sft-4 Surfeit locus protein 4 homolog in Caenorhabditis elegans [Q18864]

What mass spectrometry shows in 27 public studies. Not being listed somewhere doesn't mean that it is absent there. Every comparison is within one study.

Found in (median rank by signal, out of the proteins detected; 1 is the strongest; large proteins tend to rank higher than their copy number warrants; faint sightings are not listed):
- L4 larva	#700 of 3800 (2 studies, 590 to 820)
- intestine	#600 of 2100 (1 study)
- young adult	#950 of 4900 (3 studies, 520 to 1900)
- whole body	#1000 of 5200 (6 studies, 740 to 1400)
- gravid adult	#1100 of 3400 (1 study)
- whole organism	#1300 of 4500 (5 studies, 840 to 2400)
- whole animal	#1500 of 5000 (3 studies, 1300 to 2900)
- adult worm	#950 of 2100 (1 study)
- larva	#1500 of 3300 (1 study)
- dauer larva	#1500 of 3100 (1 study)

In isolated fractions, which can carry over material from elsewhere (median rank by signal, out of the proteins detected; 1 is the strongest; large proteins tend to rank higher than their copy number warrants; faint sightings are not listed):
- L4 larva, mitochondria	#270 of 5900 (1 study)
- whole animal, insoluble fraction	#810 of 3900 (1 study)

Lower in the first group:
- added Hsp17 vs no added chaperone — soluble fraction of lysate from non-synchronized hsp-17 deletion Caenorhabditis elegans heated at 37 °C — 2.4× (n=4)
- added Sip1 vs no added chaperone — soluble fraction of lysate from non-synchronized hsp-17 deletion Caenorhabditis elegans heated at 37 °C — 2.5× (n=4)
- added Sip1 vs no added chaperone — insoluble fraction of lysate from non-synchronized hsp-17 deletion Caenorhabditis elegans heated at 37 °C — 2.6× (n=4)
- day 5 vs day 1 of adulthood, wild type — whole adult C. elegans worms — 2× (n=4)
- day 15 vs day 1 of adulthood, wild type — whole adult C. elegans worms — 1.8× (n=4)

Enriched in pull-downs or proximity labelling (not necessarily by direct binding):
- ATG-18::GFP pull-down in wild-type vs N2 without GFP — anti-GFP pull-downs from adult Caenorhabditis elegans — quantified only in ATG-18 wild-type (n=3)
- SUTU-7::TurboID pull-down vs rab-3 promoter TurboID control pull-down — streptavidin pull-downs from whole-worm lysates of Caenorhabditis elegans — 14× (n=3)
- SUTU-7::TurboID pull-down vs SEC-61.B TurboID control — streptavidin pull-downs of biotinylated proteins from whole L4/young adult Caenorhabditis elegans MP3 strain — 2.5× (n=3)
- SUTU-7::TurboID pull-down in maco-1 mutant vs SEC-61.B TurboID control — streptavidin pull-downs of biotinylated proteins from whole L4/young adult Caenorhabditis elegans MP3 strain — 2.6× (n=3)

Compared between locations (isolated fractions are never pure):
- gonad vs intestine, single-worm tissue — Caenorhabditis elegans — 21× lower (n=6)
- gonad vs intestine, tissue pooled from five worms — Caenorhabditis elegans — 48× lower (n=4)
- gonad vs intestine — Caenorhabditis elegans — 32× lower (n=3)